B3galtl beta 1,3-galactosyltransferase-like in Rattus norvegicus [ENSRNOP00000001199]

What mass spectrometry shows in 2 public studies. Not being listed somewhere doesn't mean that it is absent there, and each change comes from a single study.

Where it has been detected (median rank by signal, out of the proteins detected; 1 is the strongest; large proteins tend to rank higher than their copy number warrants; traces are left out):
right atrium: #2900 of 5700 (1 study)
left atrium: #3000 of 5600 (1 study)
right ventricle: #3300 of 5300 (1 study)
left ventricle: #3500 of 5400 (1 study)
cardiomyocytes: #3600 of 5500 (1 study)